Title: Arabidopsis thaliana MCM3, DNA replication licensing factor MCM3 [Q9FL33]

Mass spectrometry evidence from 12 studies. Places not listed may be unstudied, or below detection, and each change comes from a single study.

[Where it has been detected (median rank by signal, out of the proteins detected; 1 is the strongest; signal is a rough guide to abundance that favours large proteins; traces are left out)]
- cell suspension culture — no. 1700 of 4800 (1 study)
- cultured cells — no. 2100 of 5100 (2 studies, 880 to 3300)
- seedling — no. 2700 of 5800 (3 studies, 2600 to 3800)
- mature pollen — no. 2200 of 3700 (1 study)

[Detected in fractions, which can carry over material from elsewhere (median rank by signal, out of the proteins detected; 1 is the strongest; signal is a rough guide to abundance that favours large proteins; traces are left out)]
- cultured cells, clathrin-coated vesicles — no. 680 of 3400 (1 study)
- cell suspension culture, soluble fraction — no. 1300 of 6000 (1 study)

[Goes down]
- seedlings of Arabidopsis thaliana Col-0; 150 mM NaCl for 2 days vs untreated, in Col-0: 2.2x (n=3)
- Arabidopsis thaliana plants; carbon starvation vs control with carbon, in atg5 knockout: 2.3x (n=4)
- Arabidopsis thaliana plants; nitrogen starvation vs control with nitrogen, in atg5 knockout: 2.1x (n=4)
- Arabidopsis thaliana plants; nitrogen starvation vs control with nitrogen, in atg7 knockout: 2.8x (n=4)
- Arabidopsis thaliana plants; carbon starvation vs control with carbon, in atg8 nine-gene mutant: quantified only in atg8 control (n=4)

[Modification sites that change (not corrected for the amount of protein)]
- K270 ubiquitination (K-ε-GG) (Q9FL33): 10-day-old Arabidopsis thaliana seedlings; dexamethasone (10 µM, 6 h, VND7 induction) vs mock, in VND7-VP16-GR line: 1.7x lower (n=4)